Keratin 18 (KRT18), Bos taurus

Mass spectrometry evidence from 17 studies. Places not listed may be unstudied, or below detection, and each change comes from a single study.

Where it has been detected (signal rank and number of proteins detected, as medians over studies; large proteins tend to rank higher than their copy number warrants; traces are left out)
- endometrial epithelial cells [no. 3 of 1700 (1 study)]
- blastocyst [no. 8 of 2200 (2 studies, 7 to 10)]
- MDBK cells (Bos taurus with Caprine alphaherpesvirus 1) [no. 18 of 3100 (1 study)]
- MDBK cells [no. 19 of 3100 (1 study)]
- submandibular gland [no. 33 of 3100 (1 study)]
- corpus luteum [no. 84 of 1700 (1 study)]
- cumulus cells [no. 130 of 2100 (1 study)]
- kidney [no. 210 of 5200 (1 study)]
- oocytes [no. 100 of 560 (1 study)]
- arcuate nucleus [no. 360 of 4300 (1 study)]
- anterior pituitary [no. 460 of 3800 (1 study)]
- embryo [no. 470 of 1700 (1 study)]
- milk somatic cells [no. 770 of 1500 (1 study)]
- 8-12 cell embryo [no. 790 of 1600 (1 study)]
- 4-6 cell embryo [no. 1100 of 1600 (1 study)]

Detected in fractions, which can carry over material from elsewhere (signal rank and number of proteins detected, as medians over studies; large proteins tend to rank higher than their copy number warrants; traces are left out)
- oviduct, decellularized extracellular matrix [no. 51 of 2500 (1 study)]
- endometrium, decellularized extracellular matrix [no. 79 of 1900 (1 study)]
- liver, membranes [no. 97 of 1000 (1 study)]
- ovarian cortex, decellularized extracellular matrix [no. 230 of 1900 (1 study)]
- ovarian medulla, decellularized extracellular matrix [no. 620 of 2200 (1 study)]
- uterine fluid, extracellular vesicles [no. 630 of 2100 (1 study)]

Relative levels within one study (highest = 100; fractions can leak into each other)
- blastocyst 100, 8-12 cell embryo 3, 4-6 cell embryo 2
- oviduct decellularized extracellular matrix 100, endometrium decellularized extracellular matrix 47, ovarian cortex decellularized extracellular matrix 23, ovarian medulla decellularized extracellular matrix 4

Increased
- dexamethasone vs none, both with injury plus cytokines, in culture medium of knee articular cartilage explants from 1-2-week-old calves: 2.2x (n=3)
- blastocyst vs 8-12 cell stage, in pools of 4 in vivo-developed embryos from Holstein donor cows: 18x (n=4)

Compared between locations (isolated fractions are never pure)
- endometrium vs oviduct, in Bos taurus decellularized extracellular matrix: 2.1x lower (n=10)